Title: Wild-type Chlamydomonas reinhardtii after 24 h at very low CO2 compared with high CO2 [1-199 of 598]

Wild-type Chlamydomonas reinhardtii cells grown photoautotrophically at 2% CO2 were moved for 24 hours to CO2-depleted air and compared with cells kept at high CO2. Low CO2 switches on the CO2-concentrating mechanism: bicarbonate transporters and channels, carbonic anhydrases, and the packing of Rubisco into the pyrenoid.

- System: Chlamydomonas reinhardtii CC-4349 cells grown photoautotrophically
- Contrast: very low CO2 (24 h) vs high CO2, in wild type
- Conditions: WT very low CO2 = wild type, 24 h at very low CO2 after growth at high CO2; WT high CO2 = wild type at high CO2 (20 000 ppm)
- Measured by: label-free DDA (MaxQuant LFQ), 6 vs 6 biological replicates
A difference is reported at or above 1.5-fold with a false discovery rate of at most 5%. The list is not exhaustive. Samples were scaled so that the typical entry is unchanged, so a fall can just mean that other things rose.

Of 2761 proteins compared, 274 were higher and 324 lower in “WT very low CO2” than in “WT high CO2”.

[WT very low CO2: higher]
gene	protein_name	fold_change	q
CHLRE_04g223300v5	Uncharacterized protein	620x	8e-06
Cre08.g367500_4532.1.p		110x	0.0003
CHLRE_02g097800v5	ABC transporter, multidrug resistance associated protein	53x	0.004
Cre05.g248450_4532.1.p		46x	0.0002
CHLRE_06g278098v5	Uncharacterized protein	36x	3e-05
CHLRE_06g310950v5	FAD dependent oxidoreductase domain-containing protein	19x	7e-05
CHLRE_03g181200v5	methylcrotonoyl-CoA carboxylase	16x	0.0003
CHLRE_09g393543v5	Uncharacterized protein	14x	5e-05
CHLRE_07g338451v5	Fructose-1,6-bisphosphatase	14x	9e-06
CHLRE_09g394473v5	CBM20 domain-containing protein	13x	0.0002
CHLRE_04g222800v5	LciD	11x	0.003
CHLRE_07g342800v5	2-oxoadipate dioxygenase/decarboxylase	7.7x	1e-05
CHLRE_02g087150v5	Uncharacterized protein	6.4x	9e-05
CHLRE_17g696850v5	HVA22-like protein	5.9x	2e-05
CHLRE_11g467531v5	Flagellar associated protein	5.8x	0.0006
CHLRE_08g384750v5	Alpha-amylase	4.5x	1e-05
CHLRE_06g258800v5	Pherophorin domain-containing protein	4.5x	0.04
CHLRE_10g423300v5	Peptidase S9 prolyl oligopeptidase catalytic domain-containing protein	4.4x	1e-05
CHLRE_07g346350v5	CRAL-TRIO domain-containing protein	4.3x	0.0003
CHLRE_13g568400v5	AAA+ ATPase domain-containing protein	4.1x	0.0001
CHLRE_12g560800v5	Peptidase M20 dimerisation domain-containing protein	4x	0.001
CHLRE_02g143550v5	Uncharacterized protein	3.9x	0.0003
CHLRE_12g492600v5	FAS1 domain-containing protein	3.9x	5e-05
CHLRE_11g467617v5	Uncharacterized protein	3.8x	0.0001
Cre06.g307500_4532.1.p		3.8x	0.0002
CHLRE_09g392208v5	Uncharacterized protein	3.7x	5e-05
CHLRE_01g004900v5	DJ-1/PfpI domain-containing protein	3.4x	0.001
CHLRE_02g103350v5	Amidase domain-containing protein	3.4x	0.004
CHLRE_10g439700v5	RRM domain-containing protein	3.4x	0.04
CHLRE_01g032650v5	Transaldolase	3.3x	0.0003
CHLRE_09g394510v5	CBM20 domain-containing protein	3.3x	0.0002
Cre09.g388800_4532.1.p		3.2x	0.001
CHLRE_12g533150v5	CHRD domain-containing protein	3.1x	0.001
CHLRE_02g141400v5	phosphoenolpyruvate carboxykinase (ATP)	3.1x	5e-05
CHLRE_01g005150v5	Aminotransferase class V domain-containing protein	3x	5e-05
CHLRE_01g054800v5	Paladin	3x	9e-05
CHLRE_11g467682v5	Serine hydrolase domain-containing protein	3x	0.002
Cre01.g049950_4532.1.p		3x	0.0002
CHLRE_01g007950v5	Cytochrome P450	3x	0.009
CHLRE_04g221450v5	Pherophorin domain-containing protein	2.9x	0.03
CHLRE_09g406600v5	Uncharacterized protein	2.9x	0.001
CHLRE_13g578100v5	Uncharacterized protein	2.9x	0.005
CHLRE_03g189350v5	DUF7148 domain-containing protein	2.8x	0.0003
CHLRE_12g520350v5	Aldehyde dehydrogenase domain-containing protein	2.7x	3e-05
CHLRE_09g394200v5	FAS1 domain-containing protein	2.7x	0.009
Cre03.g144807_4532.3.p		2.7x	0.0003
CHLRE_16g675650v5	methylmalonate-semialdehyde dehydrogenase (CoA acylating)	2.6x	5e-05
CHLRE_06g296400v5	Isovaleryl-CoA dehydrogenase, mitochondrial	2.6x	0.002
CHLRE_10g448650v5	DAGKc domain-containing protein	2.6x	0.006
CHLRE_11g467556v5	DAAF9 N-terminal domain-containing protein	2.6x	0.0004
CHLRE_03g182800v5	alanine--glyoxylate transaminase	2.6x	0.006
CHLRE_16g668350v5	Uncharacterized protein	2.6x	0.0001
CHLRE_17g726700v5	AMP-dependent synthetase/ligase domain-containing protein	2.6x	0.01
CHLRE_13g577450v5	glycerol-3-phosphate dehydrogenase	2.6x	0.0003
CHLRE_02g142050v5	Uncharacterized protein	2.6x	0.02
CHLRE_02g080150v5	Flagellar associated protein	2.6x	0.006
CHLRE_02g084650v5	Importin N-terminal domain-containing protein	2.5x	0.006
CHLRE_09g416850v5	Rhodanese domain-containing protein	2.5x	8e-06
CHLRE_05g232150v5	Glutamate dehydrogenase	2.5x	4e-05
CHLRE_06g279400v5	Carboxypeptidase	2.5x	1e-05
CHLRE_11g467705v5	V-type proton ATPase subunit a	2.5x	0.04
CHLRE_16g691552v5	NADH:ubiquinone reductase (non-electrogenic)	2.5x	1e-05
CHLRE_03g195500v5	Patatin	2.5x	0.003
CHLRE_17g717900v5	Pherophorin domain-containing protein	2.5x	0.03
Cre14.g801605_4532.1.p		2.4x	0.01
CHLRE_02g095126v5	4-alpha-glucanotransferase	2.4x	0.0002
CHLRE_01g048150v5	TNase-like domain-containing protein	2.4x	0.006
CHLRE_10g423250v5	Malate dehydrogenase	2.4x	9e-05
CHLRE_16g680900v5	DNA-directed RNA polymerase subunit	2.4x	0.0007
CHLRE_09g392867v5	Uncharacterized protein	2.4x	0.04
CHLRE_05g247851v5	Granulins domain-containing protein	2.4x	0.004
CHLRE_07g315750v5	Ketoreductase domain-containing protein	2.4x	0.001
CHLRE_13g562550v5	NADPH:adrenodoxin oxidoreductase, mitochondrial	2.3x	6e-05
CHLRE_05g232200v5	NADH:ubiquinone reductase (non-electrogenic)	2.3x	3e-06
CHLRE_07g319300v5	Uncharacterized protein	2.3x	0.003
CHLRE_11g480250v5	Fungal lipase-type domain-containing protein	2.3x	0.02
CHLRE_02g088400v5	PDZ domain-containing protein	2.3x	0.003
CHLRE_09g407700v5	Uncharacterized protein	2.3x	0.01
CHLRE_02g112150v5	Phospholipase B-like	2.3x	0.005
CHLRE_03g211745v5	Uncharacterized protein	2.3x	0.004
CHLRE_02g077750v5	Flagellar associated protein	2.3x	0.005
CHLRE_07g336200v5	ubiquitinyl hydrolase 1	2.3x	0.005
CHLRE_13g591200v5	Histone H2B	2.3x	0.007
CHLRE_09g401886v5	Cytochrome c peroxidase, mitochondrial	2.3x	2e-05
Cre01.g066552_4532.1.p		2.3x	2e-05
CHLRE_12g542300v5	Uncharacterized protein	2.2x	0.005
GPX5	Glutathione peroxidase-like peroxiredoxin GPX5	2.2x	0.0004
CHLRE_10g447950v5	Uncharacterized protein	2.2x	0.01
STT7	Serine/threonine-protein kinase stt7, chloroplastic	2.2x	0.0007
CHLRE_06g271700v5	Peptidase M20 dimerisation domain-containing protein	2.2x	0.0009
CHLRE_02g094450v5	Pherophorin domain-containing protein	2.2x	0.04
CHLRE_12g485150v5	Glyceraldehyde-3-phosphate dehydrogenase	2.2x	0.002
CHLRE_06g281350v5	Lon protease homolog	2.2x	0.04
CHLRE_08g370550v5	FAD-binding PCMH-type domain-containing protein	2.2x	0.009
CHLRE_12g495850v5	3-oxoacyl-[acyl-carrier-protein] reductase	2.2x	4e-05
CHLRE_08g372800v5	Splicing factor 3B subunit 3	2.1x	0.008
CHLRE_03g201300v5	DOMON domain-containing protein	2.1x	0.03

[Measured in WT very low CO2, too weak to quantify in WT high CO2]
gene_name	protein	replicates_detected
CHLRE_06g281600v5	Uncharacterized protein	6/6
CHLRE_10g439500v5	Membrane-associated protein	5/6

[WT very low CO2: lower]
gene_or_accession	name	fold_change	q
Cre03.g188250_4532.1.p		20x	1e-05
Cre13.g590500_4532.5.p		16x	2e-05
CHLRE_05g240850v5	Uncharacterized protein	11x	1e-05
CHLRE_09g414800v5	Carboxypeptidase	9.8x	2e-05
CreCp.g802320_4532.1.p		7.9x	4e-05
THI1	Thiamine thiazole synthase, chloroplastic	7.3x	8e-08
CHLRE_01g051500v5	Uncharacterized protein	6.8x	0.0002
CHLRE_02g142266v5	CYP97A5	6.7x	2e-05
CHLRE_10g458500v5	aspartate kinase	6.4x	4e-05
CHLRE_09g394065v5	SAP domain-containing protein	6.3x	2e-05
CHLRE_12g490500v5	Uncharacterized protein	4.8x	8e-06
CHLRE_02g118600v5	Uncharacterized protein	4.7x	0.002
CHLRE_10g460050v5	Chloroplast Flu-like protein long form	4.7x	0.0005
CHLRE_07g335200v5	Elongation factor Tu, chloroplastic	4.6x	3e-05
CHLRE_07g325500v5	magnesium chelatase	4.3x	2e-05
CHLRE_08g373100v5	Cytochrome P450	4.2x	7e-05
CHLRE_11g467700v5	Uroporphyrinogen decarboxylase	4.2x	8e-06
CHLRE_13g570350v5	ABC1 atypical kinase-like domain-containing protein	4.2x	7e-06
Cre03.g156600_4532.1.p		4.1x	0.0002
CHLRE_11g479750v5	signal-recognition-particle GTPase	4.1x	4e-05
PORA	Protochlorophyllide reductase, chloroplastic	3.9x	8e-07
CHLRE_05g242000v5	Mg-protoporphyrin IX chelatase	3.7x	2e-06
CHLRE_03g199535v5	Low molecular mass early light-induced protein	3.6x	8e-05
CHLRE_07g318450v5	Protein transport protein Sec61 subunit beta	3.6x	7e-06
CHLRE_12g510800v5	Mg-protoporphyrin IX chelatase	3.5x	5e-06
Cre07.g356350_4532.3.p		3.5x	7e-06
CHLRE_01g050950v5	Geranylgeranyl diphosphate reductase, chloroplastic	3.3x	8e-07
CHLRE_15g643550v5	pyridoxal 5'-phosphate synthase (glutamine hydrolyzing)	3.3x	1e-05
CHLRE_12g551950v5	Protein LHCP TRANSLOCATION DEFECT	3.3x	0.0001
CreCp.g802307_4532.1.p		3.2x	0.001
Cre07.g342150_4532.3.p		3.2x	0.0002
CHLRE_16g663900v5	Porphobilinogen deaminase, chloroplastic	3.1x	2e-06
GSA	Glutamate-1-semialdehyde 2,1-aminomutase, chloroplastic	3.1x	2e-05
CHLRE_08g372000v5	Uncharacterized protein	3x	0.01
CHLRE_01g027550v5	Cytochrome P450	3x	6e-05
Cre12.g509650_4532.1.p		3x	4e-06
CHLRE_12g510050v5	magnesium-protoporphyrin IX monomethyl ester (oxidative) cyclase	2.9x	8e-07
CHLRE_06g290350v5	Uncharacterized protein	2.9x	0.005
CreCp.g802265_4532.1.p		2.9x	0.03
CHLRE_08g365400v5	50S ribosomal protein L31	2.9x	0.0001
CHLRE_02g091050v5	Delta-aminolevulinic acid dehydratase	2.9x	8e-07
CHLRE_07g314150v5	Zeta-carotene desaturase	2.8x	5e-05
CHLRE_06g306300v5	Mg-protoporphyrin IX chelatase	2.8x	1e-05
CHLRE_17g718350v5	Signal recognition particle receptor subunit beta	2.7x	0.009
CHLRE_03g155850v5	SPOC domain-containing protein	2.7x	0.006
CHLRE_10g432900v5	NADP-dependent oxidoreductase domain-containing protein	2.7x	0.002
CHLRE_02g084000v5	Uncharacterized protein	2.7x	0.0004
CHLRE_04g217955v5	phosphoserine phosphatase	2.7x	0.007
Cre07.g324200_4532.1.p		2.6x	3e-05
CHLRE_02g105650v5	Uncharacterized protein	2.6x	0.001
CHLRE_02g073700v5	Uroporphyrinogen decarboxylase	2.6x	0.0006
CHLRE_01g055408v5	acetate--CoA ligase	2.6x	1e-05
Cre09.g396300_4532.1.p		2.6x	2e-05
CHLRE_07g313700v5	glutamate--tRNA ligase	2.6x	0.0001
CHLRE_01g001550v5	Translation initiation factor IF-3	2.5x	0.0001
CHLRE_01g048750v5	PROP1-like PPR domain-containing protein	2.5x	0.004
CHLRE_09g409100v5	Uroporphyrinogen-III synthase	2.5x	0.0002
CHLRE_12g554103v5	Uncharacterized protein	2.5x	0.0003
PSBQ	Oxygen-evolving enhancer protein 3, chloroplastic	2.5x	2e-05
CHLRE_13g579550v5	Uncharacterized protein	2.4x	0.004
CHLRE_05g241450v5	SRP54-type proteins GTP-binding domain-containing protein	2.4x	9e-05
CHLRE_03g167051v5	glutaminase	2.4x	6e-05
CHLRE_02g118300v5	RNA helicase	2.4x	0.0004
CHLRE_17g700750v5	GPR1/FUN34/yaaH family protein	2.4x	0.0002
CHLRE_06g257950v5	Aspartate aminotransferase	2.4x	3e-05
CHLRE_10g421200v5	Uncharacterized protein	2.4x	0.02
CreCp.g802294_4532.1.p		2.4x	0.0008
CHLRE_09g386756v5	Methyltransferase FkbM domain-containing protein	2.4x	0.007
CHLRE_13g578650v5	NAD(P)-binding domain-containing protein	2.4x	7e-05
CHLRE_12g510850v5	Uncharacterized protein	2.3x	0.0003
CHLRE_12g546050v5	1-deoxy-D-xylulose-5-phosphate reductoisomerase	2.3x	0.0001
CHLRE_04g231026v5	Chromo domain-containing protein	2.3x	0.0003
CHLRE_19g750547v5	NADH:ubiquinone reductase (non-electrogenic)	2.3x	4e-05
CHLRE_03g145647v5	Uncharacterized protein	2.3x	0.0002
CHLRE_17g721450v5	Uncharacterized protein	2.3x	0.002
CHLRE_06g278167v5	Uncharacterized protein	2.3x	0.006
CHLRE_03g177200v5	RRM domain-containing protein	2.2x	9e-05
CHLRE_12g484200v5	Uncharacterized protein	2.2x	0.004
Cre02.g085450_4532.1.p		2.2x	0.0006
CHLRE_17g726750v5	Phospho-2-dehydro-3-deoxyheptonate aldolase	2.2x	4e-05
CHLRE_07g341850v5	Translation initiation factor IF-2, chloroplastic	2.2x	0.0008
CHLRE_06g311850v5	Haloacid dehalogenase-like hydrolase	2.2x	0.007
CHLRE_14g625450v5	MPBQ/MBSQ family SAM-binding methyltransferase profile domain-containing protein	2.2x	0.03
CHLRE_17g741450v5	Uncharacterized protein	2.2x	5e-06
CHLRE_12g543900v5	protein-tyrosine-phosphatase	2.2x	0.005
CHLRE_11g467781v5	ABC transporter domain-containing protein	2.2x	0.002
CreCp.g802329_4532.1.p		2.2x	4e-06
CHLRE_06g299000v5	Uncharacterized protein	2.2x	0.02
CreCp.g802267_4532.1.p		2.2x	2e-05
CHLRE_05g243050v5	Thioredoxin domain-containing protein	2.1x	0.003
CHLRE_03g181300v5	3-phosphoshikimate 1-carboxyvinyltransferase	2.1x	6e-05
CHLRE_12g492350v5	Uncharacterized protein	2.1x	5e-05
CHLRE_06g294750v5	Uncharacterized protein	2.1x	0.02
CHLRE_12g552200v5	Alpha-1,4 glucan phosphorylase	2.1x	0.0003
CHLRE_10g456200v5	40S ribosomal protein S24	2.1x	0.0003
CHLRE_02g101850v5	Uncharacterized protein	2.1x	0.04

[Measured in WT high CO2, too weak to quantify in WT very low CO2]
gene	description	replicates_detected
CHLRE_16g674300v5	Uncharacterized protein	6/6
CHLRE_02g076300v5	Uroporphyrinogen decarboxylase	5/6
CHLRE_14g624350v5	Cyanobacterial-type MPBQ/MSBQ methyltransferase	5/6
CHLRE_03g180250v5	inositol-3-phosphate synthase	5/6

Known low-CO2-inducible proteins rise strongly, including the putative transporter CCP1 (the uncharacterized chromosome 4 protein at the top), the ABC transporter HLA3, LciD and the mitochondrial carbonic anhydrase encoded on chromosome 5. Chlorophyll-synthesis enzymes such as Mg-chelatase, protochlorophyllide reductase and geranylgeranyl reductase fall, and ribosomal proteins tend to be lower, in line with slower growth under carbon limitation.